Staphylococcus aureus Adenine phosphoribosyltransferase (apt) [Q2FXU0]

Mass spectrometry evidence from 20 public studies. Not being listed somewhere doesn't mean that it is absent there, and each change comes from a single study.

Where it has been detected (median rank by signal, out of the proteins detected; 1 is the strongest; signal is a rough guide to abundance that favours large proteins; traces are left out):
- cultured cells — rank 590 of 1300 (19 studies, middle half 410 to 750)

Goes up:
- growth in milk vs growth on bovine serum [Staphylococcus aureus JE2 (MRSA) cultures grown on agar]: 2.3× (n=5)

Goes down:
- monensin-resistant mutant 3 vs susceptible parent strain [Staphylococcus aureus USA300 JE2 strains grown in Mueller-Hinton broth]: 2× (n=2)
- monensin-resistant mutant 4 vs susceptible parent strain [Staphylococcus aureus USA300 JE2 strains grown in Mueller-Hinton broth]: 2.2× (n=2)
- 16 h vs 3 h of growth [cells of Staphylococcus aureus USA300 LAC grown in TSB]: 1.5× (n=4)
- cefazolin (16 µg/mL) vs untreated [Staphylococcus aureus USA300 JE2 cultures in BHI broth]: 2.3× (n=3)
- growth on bovine serum vs growth on BHI [Staphylococcus aureus JE2 (MRSA) cultures grown on agar]: 4× (n=5)
- growth in milk vs growth on BHI [Staphylococcus aureus JE2 (MRSA) cultures grown on agar]: 1.8× (n=5)